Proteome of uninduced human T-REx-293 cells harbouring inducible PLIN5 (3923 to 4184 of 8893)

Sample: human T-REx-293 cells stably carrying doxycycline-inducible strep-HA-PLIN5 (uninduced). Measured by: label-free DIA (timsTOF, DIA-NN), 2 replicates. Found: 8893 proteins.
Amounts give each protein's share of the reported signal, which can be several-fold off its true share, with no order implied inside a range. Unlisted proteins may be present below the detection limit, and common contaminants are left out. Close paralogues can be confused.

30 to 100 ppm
- AAMDC – Mth938 domain-containing protein [Q9H7C9]
- ABHD14B – Putative protein-lysine deacylase ABHD14B [Q96IU4]
- ABT1 – Activator of basal transcription 1 [Q9ULW3]
- ACTMAP – Actin maturation protease [Q5BKX5]
- ACTR6 – Actin-related protein 6 [Q9GZN1]
- ADO – 2-aminoethanethiol dioxygenase [Q96SZ5]
- AKR1B10 – Aldo-keto reductase family 1 member B10 [O60218]
- ALG2 – Alpha-1,3/1,6-mannosyltransferase ALG2 [Q9H553]
- ANAPC2 – Anaphase-promoting complex subunit 2 [Q9UJX6]
- ANK2 – Ankyrin-2 [Q01484]
- ANKRD28 – Serine/threonine-protein phosphatase 6 regulatory ankyrin repeat subunit A [O15084]
- APOL2 – Apolipoprotein L2 [Q9BQE5]
- ATG9A – Autophagy-related protein 9A [Q7Z3C6]
- ATP1A3 – Sodium/potassium-transporting ATPase subunit alpha-3 [P13637]
- B3GAT3 – Galactosylgalactosylxylosylprotein 3-beta-glucuronosyltransferase 3 [O94766]
- BAG4 – BAG family molecular chaperone regulator 4 [O95429]
- BAIAP2 – BAR/IMD domain-containing adapter protein 2 [Q9UQB8]
- BBS4 – BBSome complex member BBS4 [Q96RK4]
- BICD2 – Protein bicaudal D homolog 2 [Q8TD16]
- BIRC6 – Dual E2 ubiquitin-conjugating enzyme/E3 ubiquitin-protein ligase BIRC6 [Q9NR09]
- BRCC3 – Lys-63-specific deubiquitinase BRCC36 [P46736]
- BRD1 – Bromodomain-containing protein 1 [O95696]
- C1orf198 – Uncharacterized protein C1orf198 [Q9H425]
- CDC34 – Ubiquitin-conjugating enzyme E2 R1 [P49427]
- CDCA3 – Cell division cycle-associated protein 3 [Q99618]
- CENPB – Major centromere autoantigen B [P07199]
- CENPE – Centromere-associated protein E [Q02224]
- CENPI – Centromere protein I [Q92674]
- CENPM – Centromere protein M [Q9NSP4]
- CEP250 – Centrosome-associated protein CEP250 [Q9BV73]
- CEP41 – Centrosomal protein of 41 kDa [Q9BYV8]
- CERS6 – Ceramide synthase 6 [Q6ZMG9]
- CHD3 – Chromodomain-helicase-DNA-binding protein 3 [Q12873]
- CHD7 – Chromodomain-helicase-DNA-binding protein 7 [Q9P2D1]
- CHEK1 – Serine/threonine-protein kinase Chk1 [O14757]
- CHMP3 – Charged multivesicular body protein 3 [Q9Y3E7]
- CMAS – N-acylneuraminate cytidylyltransferase [Q8NFW8]
- CMTM6 – CKLF-like MARVEL transmembrane domain-containing protein 6 [Q9NX76]
- CNN2 – Calponin-2 [Q99439]
- CNOT6L – CCR4-NOT transcription complex subunit 6-like [Q96LI5]
- CNOT8 – CCR4-NOT transcription complex subunit 8 [Q9UFF9]
- CNPY3 – Protein canopy homolog 3 [Q9BT09]
- COG6 – Conserved oligomeric Golgi complex subunit 6 [Q9Y2V7]
- COMMD10 – COMM domain-containing protein 10 [Q9Y6G5]
- COMT – Catechol O-methyltransferase [P21964]
- CREB1 – Cyclic AMP-responsive element-binding protein 1 [P16220]
- CROCC – Rootletin [Q5TZA2]
- CTU1 – Cytoplasmic tRNA 2-thiolation protein 1 [Q7Z7A3]
- CYRIA/CYRIB – CYFIP-related Rac1 interactor A [Q9H0Q0]
- DAXX – Death domain-associated protein 6 [Q9UER7]
- DBR1 – Lariat debranching enzyme [Q9UK59]
- DCAF11 – DDB1- and CUL4-associated factor 11 [Q8TEB1]
- DCLK1 – Serine/threonine-protein kinase DCLK1 [O15075]
- DCP2 – m7GpppN-mRNA hydrolase [Q8IU60]
- DCTN4 – Dynactin subunit 4 [Q9UJW0]
- DCUN1D4 – DCN1-like protein 4 [Q92564]
- DDX55 – ATP-dependent RNA helicase DDX55 [Q8NHQ9]
- DFFB – DNA fragmentation factor subunit beta [O76075]
- DGCR8 – Microprocessor complex subunit DGCR8 [Q8WYQ5]
- DHTKD1 – 2-oxoadipate dehydrogenase complex component E1 [Q96HY7]
- DIAPH3 – Protein diaphanous homolog 3 [Q9NSV4]
- DNAJB12 – DnaJ homolog subfamily B member 12 [Q9NXW2]
- DNAJC17 – DnaJ homolog subfamily C member 17 [Q9NVM6]
- DOHH – Deoxyhypusine hydroxylase [Q9BU89]
- DPM3 – Dolichol-phosphate mannosyltransferase subunit 3 [Q9P2X0]
- DROSHA – Ribonuclease 3 [Q9NRR4]
- DUSP12 – Dual specificity protein phosphatase 12 [Q9UNI6]
- ECSIT – Evolutionarily conserved signaling intermediate in Toll pathway, mitochondrial [Q9BQ95]
- ELAVL2 – ELAV-like protein 2 [Q12926]
- ENPP4 – Bis(5'-adenosyl)-triphosphatase ENPP4 [Q9Y6X5]
- EPHB2 – Ephrin type-B receptor 2 [P29323]
- ERAL1 – GTPase Era, mitochondrial [O75616]
- ERC1 – ELKS/Rab6-interacting/CAST family member 1 [Q8IUD2]
- ETFDH – Electron transfer flavoprotein-ubiquinone oxidoreductase, mitochondrial [Q16134]
- EXOC3 – Exocyst complex component 3 [O60645]
- FAM20B – Glycosaminoglycan xylosylkinase [O75063]
- FAM83D – Protein FAM83D [Q9H4H8]
- FAR1 – Fatty acyl-CoA reductase 1 [Q8WVX9]
- FBXL18 – F-box/LRR-repeat protein 18 [Q96ME1]
- FBXO17 – F-box only protein 17 [Q96EF6]
- FBXO9 – F-box only protein 9 [Q9UK97]
- FCHO2 – F-BAR domain only protein 2 [Q0JRZ9]
- FKBP15 – FK506-binding protein 15 [Q5T1M5]
- FN3KRP – Ketosamine-3-kinase [Q9HA64]
- FNTB – Protein farnesyltransferase subunit beta [P49356]
- FPGS – Folylpolyglutamate synthase, mitochondrial [Q05932]
- FRA10AC1 – Protein FRA10AC1 [Q70Z53]
- GATA6 – Transcription factor GATA-6 [Q92908]
- GATB – Glutamyl-tRNA(Gln) amidotransferase subunit B, mitochondrial [O75879]
- GDPD1 – Lysophospholipase D GDPD1 [Q8N9F7]
- GGCX – Vitamin K-dependent gamma-carboxylase [P38435]
- GINS2 – DNA replication complex GINS protein PSF2 [Q9Y248]
- GLDC – Glycine dehydrogenase (decarboxylating), mitochondrial [P23378]
- GMPR2 – GMP reductase 2 [Q9P2T1]
- GPATCH1 – G patch domain-containing protein 1 [Q9BRR8]
- GPC4 – Glypican-4 [O75487]
- GPSM1 – G-protein-signaling modulator 1 [Q86YR5]
- GSE1 – Genetic suppressor element 1 [Q14687]
- GSTZ1 – Maleylacetoacetate isomerase [O43708]
- HAUS1 – HAUS augmin-like complex subunit 1 [Q96CS2]
- HCCS – Holocytochrome c-type synthase [P53701]
- HGH1 – Protein HGH1 homolog [Q9BTY7]
- HIF1AN – Hypoxia-inducible factor 1-alpha inhibitor [Q9NWT6]
- HLA-C – HLA class I histocompatibility antigen, C alpha chain [P10321]
- HMMR – Hyaluronan mediated motility receptor [O75330]
- HOOK3 – Protein Hook homolog 3 [Q86VS8]
- HS2ST1 – Heparan sulfate 2-O-sulfotransferase 1 [Q7LGA3]
- HSCB – Iron-sulfur cluster co-chaperone protein HscB [Q8IWL3]
- HTRA2 – Serine protease HTRA2, mitochondrial [O43464]
- ITFG2 – KICSTOR complex protein ITFG2 [Q969R8]
- KDM2B – Lysine-specific demethylase 2B [Q8NHM5]
- KIF14 – Kinesin-like protein KIF14 [Q15058]
- KIF7 – Kinesin-like protein KIF7 [Q2M1P5]
- LACTB – Serine beta-lactamase-like protein LACTB, mitochondrial [P83111]
- LIMS1 – LIM and senescent cell antigen-like-containing domain protein 1 [P48059]
- LPGAT1 – Acyl-CoA:lysophosphatidylglycerol acyltransferase 1 [Q92604]
- LRRC1 – Leucine-rich repeat-containing protein 1 [Q9BTT6]
- LRSAM1 – E3 ubiquitin-protein ligase LRSAM1 [Q6UWE0]
- LSS – Lanosterol synthase [P48449]
- MAN1B1 – Endoplasmic reticulum mannosyl-oligosaccharide 1,2-alpha-mannosidase [Q9UKM7]
- MAU2 – MAU2 chromatid cohesion factor homolog [Q9Y6X3]
- MBD1 – Methyl-CpG-binding domain protein 1 [Q9UIS9]
- MBLAC2 – Acyl-coenzyme A thioesterase MBLAC2 [Q68D91]
- METTL21A – Protein N-lysine methyltransferase METTL21A [Q8WXB1]
- METTL3 – N(6)-adenosine-methyltransferase catalytic subunit METTL3 [Q86U44]
- MFF – Mitochondrial fission factor [Q9GZY8]
- MINPP1 – Multiple inositol polyphosphate phosphatase 1 [Q9UNW1]
- MIOS – GATOR2 complex protein MIOS [Q9NXC5]
- MLH1 – DNA mismatch repair protein Mlh1 [P40692]
- MNAT1 – CDK-activating kinase assembly factor MAT1 [P51948]
- MOCS3 – Adenylyltransferase and sulfurtransferase MOCS3 [O95396]
- MPHOSPH8 – M-phase phosphoprotein 8 [Q99549]
- MRPL32 – Large ribosomal subunit protein bL32m [Q9BYC8]
- MRPL42 – Large ribosomal subunit protein mL42 [Q9Y6G3]
- MRPL51 – Large ribosomal subunit protein mL51 [Q4U2R6]
- MRPS12 – Small ribosomal subunit protein uS12m [O15235]
- MTERF4 – Transcription termination factor 4, mitochondrial [Q7Z6M4]
- MTFR1 – Mitochondrial fission regulator 1 [Q15390]
- MTIF2 – Translation initiation factor IF-2, mitochondrial [P46199]
- MTNAP1 – Mitochondrial nucleoid-associated protein 1 [Q9BSJ5]
- MTRF1L – Peptide chain release factor 1-like, mitochondrial [Q9UGC7]
- MVK – Mevalonate kinase [Q03426]
- MYCBP2 – E3 ubiquitin-protein ligase MYCBP2 [O75592]
- MYL1/MYL3 – Myosin light chain 1/3, skeletal muscle isoform [P05976]
- MYO9A – Unconventional myosin-IXa [B2RTY4]
- NCAPD3 – Condensin-2 complex subunit D3 [P42695]
- NCBP2AS2 – Protein NCBP2AS2 [Q69YL0]
- NDUFAF1 – Complex I intermediate-associated protein 30, mitochondrial [Q9Y375]
- NDUFB5 – NADH dehydrogenase [ubiquinone] 1 beta subcomplex subunit 5, mitochondrial [O43674]
- NEFL – Neurofilament light polypeptide [P07196]
- NEMF – Ribosome quality control complex subunit NEMF [O60524]
- NIBAN2 – Protein Niban 2 [Q96TA1]
- NOL8 – Nucleolar protein 8 [Q76FK4]
- NOTCH2 – Neurogenic locus notch homolog protein 2 [Q04721]
- NRF1 – Nuclear respiratory factor 1 [Q16656]
- NSMCE1 – Non-structural maintenance of chromosomes element 1 homolog [Q8WV22]
- NUBP1 – Cytosolic Fe-S cluster assembly factor NUBP1 [P53384]
- NUDCD3 – NudC domain-containing protein 3 [Q8IVD9]
- NUDT4 – Diphosphoinositol polyphosphate phosphohydrolase 2 [Q9NZJ9]
- NUMB – Protein numb homolog [P49757]
- OPA3 – Optic atrophy 3 protein [Q9H6K4]
- OTUD4 – OTU domain-containing protein 4 [Q01804]
- OTUD5 – OTU domain-containing protein 5 [Q96G74]
- PAAF1 – Proteasomal ATPase-associated factor 1 [Q9BRP4]
- PACSIN1/PACSIN2 – Protein kinase C and casein kinase substrate in neurons protein 1 [Q9BY11]
- PATL1 – Protein PAT1 homolog 1 [Q86TB9]
- PCNT – Pericentrin [O95613]
- PCYT2 – Ethanolamine-phosphate cytidylyltransferase [Q99447]
- PDLIM3 – PDZ and LIM domain protein 3 [Q53GG5]
- PDPR – Pyruvate dehydrogenase phosphatase regulatory subunit, mitochondrial [Q8NCN5]
- PIK3R4 – Phosphoinositide 3-kinase regulatory subunit 4 [Q99570]
- PML – Protein PML [P29590]
- PNISR – Arginine/serine-rich protein PNISR [Q8TF01]
- PNKP – Bifunctional polynucleotide phosphatase/kinase [Q96T60]
- POM121C/POM121 – Nuclear envelope pore membrane protein POM 121C [A8CG34]
- PPCS – Phosphopantothenate--cysteine ligase [Q9HAB8]
- PPP1R2 – Protein phosphatase inhibitor 2 [P41236]
- PRORP – Mitochondrial ribonuclease P catalytic subunit [O15091]
- PRR12 – Proline-rich protein 12 [Q9ULL5]
- PTPN23 – Tyrosine-protein phosphatase non-receptor type 23 [Q9H3S7]
- PUS3 – tRNA pseudouridine(38/39) synthase [Q9BZE2]
- QDPR – Dihydropteridine reductase [P09417]
- RAB31 – Ras-related protein Rab-31 [Q13636]
- RABEP1 – Rab GTPase-binding effector protein 1 [Q15276]
- RAP2A/RAP2B/RAP2C – Ras-related protein Rap-2a [P10114]
- RBIS – Ribosomal biogenesis factor [Q8N0T1]
- RBM15B – Putative RNA-binding protein 15B [Q8NDT2]
- RBM41 – RNA-binding protein 41 [Q96IZ5]
- REEP4 – Receptor expression-enhancing protein 4 [Q9H6H4]
- RFX1 – MHC class II regulatory factor RFX1 [P22670]
- RIOX1 – Ribosomal oxygenase 1 [Q9H6W3]
- RMND1 – Required for meiotic nuclear division protein 1 homolog [Q9NWS8]
- RNASET2 – Ribonuclease T2 [O00584]
- RNF214 – RING finger protein 214 [Q8ND24]
- ROBO1 – Roundabout homolog 1 [Q9Y6N7]
- ROCK1 – Rho-associated protein kinase 1 [Q13464]
- RPAP1 – RNA polymerase II-associated protein 1 [Q9BWH6]
- RPP38 – Ribonuclease P protein subunit p38 [P78345]
- RSBN1L – Lysine-specific demethylase RSBN1L [Q6PCB5]
- RSF1 – Remodeling and spacing factor 1 [Q96T23]
- SACS – Sacsin [Q9NZJ4]
- SASS6 – Spindle assembly abnormal protein 6 homolog [Q6UVJ0]
- SDE2 – Splicing regulator SDE2 [Q6IQ49]
- SDHD – Succinate dehydrogenase [ubiquinone] cytochrome b small subunit, mitochondrial [O14521]
- SDR39U1 – Epimerase family protein SDR39U1 [Q9NRG7]
- SENP6 – Sentrin-specific protease 6 [Q9GZR1]
- SETX – Probable helicase senataxin [Q7Z333]
- SLC25A22 – Mitochondrial glutamate carrier 1 [Q9H936]
- SLC30A9 – Proton-coupled zinc antiporter SLC30A9, mitochondrial [Q6PML9]
- SLC4A2 – Anion exchange protein 2 [P04920]
- SLC5A6 – Sodium-dependent multivitamin transporter [Q9Y289]
- SMAD2 – Mothers against decapentaplegic homolog 2 [Q15796]
- SNIP1 – Smad nuclear-interacting protein 1 [Q8TAD8]
- SPG21 – Maspardin [Q9NZD8]
- SRFBP1 – Serum response factor-binding protein 1 [Q8NEF9]
- STOM – Stomatin [P27105]
- STRN4 – Striatin-4 [Q9NRL3]
- SURF2 – Surfeit locus protein 2 [Q15527]
- SYNE2 – Nesprin-2 [Q8WXH0]
- TACC1 – Transforming acidic coiled-coil-containing protein 1 [O75410]
- TAX1BP1 – Tax1-binding protein 1 [Q86VP1]
- TBC1D17 – TBC1 domain family member 17 [Q9HA65]
- TBC1D31 – TBC1 domain family member 31 [Q96DN5]
- TBCC – Tubulin-specific chaperone C [Q15814]
- TBP – TATA-box-binding protein [P20226]
- TDRP – Testis development-related protein [Q86YL5]
- TMEM245 – Transmembrane protein 245 [Q9H330]
- TNIK – TRAF2 and NCK-interacting protein kinase [Q9UKE5]
- TNKS1BP1 – 182 kDa tankyrase-1-binding protein [Q9C0C2]
- TOLLIP – Toll-interacting protein [Q9H0E2]
- TOM1L1 – TOM1-like protein 1 [O75674]
- TRABD – TraB domain-containing protein [Q9H4I3]
- TRAF2 – TNF receptor-associated factor 2 [Q12933]
- TRAPPC6B – Trafficking protein particle complex subunit 6B [Q86SZ2]
- TRIM24 – Transcription intermediary factor 1-alpha [O15164]
- TRPT1 – tRNA 2'-phosphotransferase 1 [Q86TN4]
- TSPAN6 – Tetraspanin-6 [O43657]
- TSR3 – 18S rRNA aminocarboxypropyltransferase [Q9UJK0]
- UBE4B – Ubiquitin conjugation factor E4 B [O95155]
- URI1 – Unconventional prefoldin RPB5 interactor 1 [O94763]
- USP19 – Ubiquitin carboxyl-terminal hydrolase 19 [O94966]
- USP22 – Ubiquitin carboxyl-terminal hydrolase 22 [Q9UPT9]
- USP47 – Ubiquitin carboxyl-terminal hydrolase 47 [Q96K76]
- UTP11 – Probable U3 small nucleolar RNA-associated protein 11 [Q9Y3A2]
- VAC14 – Protein VAC14 homolog [Q08AM6]
- VCPIP1 – Deubiquitinating protein VCPIP1 [Q96JH7]
- VIRMA – Protein virilizer homolog [Q69YN4]
- VPS26B – Vacuolar protein sorting-associated protein 26B [Q4G0F5]
- VTI1A – Vesicle transport through interaction with t-SNAREs homolog 1A [Q96AJ9]
- WASH6P – WAS protein family homolog 6 [Q9NQA3]
- WASHC2A/WASHC2C – WASH complex subunit 2A [Q641Q2]
- WASHC4 – WASH complex subunit 4 [Q2M389]
- WBP4 – WW domain-binding protein 4 [O75554]
- WDFY1 – WD repeat and FYVE domain-containing protein 1 [Q8IWB7]
- WDR76 – WD repeat-containing protein 76 [Q9H967]
- XPO6 – Exportin-6 [Q96QU8]
- XRCC3 – DNA repair protein XRCC3 [O43542]
- ZCCHC3 – Zinc finger CCHC domain-containing protein 3 [Q9NUD5]
- ZNF384 – Zinc finger protein 384 [Q8TF68]
- ZNF460 – Zinc finger protein 460 [Q14592]
- ZNF581 – Zinc finger protein 581 [Q9P0T4]
- ZNF787 – Zinc finger protein 787 [Q6DD87]